**DHCer 20:0**

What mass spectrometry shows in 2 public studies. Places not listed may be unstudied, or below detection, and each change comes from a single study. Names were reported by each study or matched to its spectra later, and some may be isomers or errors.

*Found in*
epididymal adipose tissue (Mus musculus); 1 study
liver (Mus musculus); 1 study
skeletal muscle (Mus musculus); 1 study